== 5-Hydroxyectoine ==

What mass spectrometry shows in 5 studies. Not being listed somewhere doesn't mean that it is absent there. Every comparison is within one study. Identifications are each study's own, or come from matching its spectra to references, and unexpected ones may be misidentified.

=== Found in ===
• cultured cells (Amycolatopsis japonicum)	1 study
• cultured cells (Cobetia sp.)	1 study
• feces (Homo sapiens)	1 study
• cultured cells (Streptomyces clavuligerus)	1 study
• surface seawater (microbial community)	1 study
• deep chlorophyll maximum (microbial community)	1 study
• seawater (microbial community)	1 study

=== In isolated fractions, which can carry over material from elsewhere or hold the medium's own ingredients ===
• cultured cells, culture medium (Cobetia sp.)	1 study

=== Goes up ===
• age 24 months vs birth — feces of infants and young children — 2.9x (n=40)

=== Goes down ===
• homarine vs glucose as carbon source — Cobetia sp. OBi1 cell pellets grown in minimal seawater medium — 3.9x (n=3)